Xenopus tropicalis pla2g4d Phospholipase A2 [F6V411]

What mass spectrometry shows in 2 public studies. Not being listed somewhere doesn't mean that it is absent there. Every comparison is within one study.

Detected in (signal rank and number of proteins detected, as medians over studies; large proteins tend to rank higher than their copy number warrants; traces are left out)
- toe tip; #860 of 2300 (1 study)
- toe tip with claw; #1300 of 2100 (1 study)

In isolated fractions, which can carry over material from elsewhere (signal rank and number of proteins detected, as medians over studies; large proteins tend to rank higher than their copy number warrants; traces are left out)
- skin, stratum corneum; #61 of 1200 (1 study)